Title: Inflammation and lipid regulator with UBA-like and NBR1-like domains (C6orf106) in Homo sapiens [Q5TH58]

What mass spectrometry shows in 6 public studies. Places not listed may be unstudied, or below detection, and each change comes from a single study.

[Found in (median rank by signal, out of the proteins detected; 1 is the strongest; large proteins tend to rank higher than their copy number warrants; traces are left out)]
- mature monocyte-derived dendritic cells: #2200 of 3800 (1 study)
- mature monocyte-derived dendritic cells (Homo sapiens with human herpesvirus 1): #2300 of 3800 (1 study)
- K562 cells: #4000 of 8100 (1 study)
- NALM-6 cells: #5500 of 8100 (1 study)

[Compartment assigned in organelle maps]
- cytosol: NCI-H727 cells

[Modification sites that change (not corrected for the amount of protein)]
- S141 phosphorylation (Q5TH58): Salmonella infection (30 min) vs uninfected [human HCT116 cells]: 2.4x lower (n=3)
- S141 phosphorylation (Q5TH58): Salmonella infection (2 h) vs uninfected [human HCT116 cells]: 1.6x lower (n=3)
- S141 phosphorylation (Q5TH58): vvDD-IL2 vaccinia virus infection vs mock [human PANC-1 pancreatic carcinoma cells]: 1.7x lower (n=4)
- S141 phosphorylation (Q5TH58): DYRK1A(WT)-SFB overexpression vs parental [human RPE-1 retinal pigment epithelial cells]: 3.6x lower (n=4)
- S141 phosphorylation (Q5TH58): kinase-dead DYRK1A(K188R)-SFB vs wild-type DYRK1A-SFB overexpression [human RPE-1 retinal pigment epithelial cells]: 3.5x higher (n=4)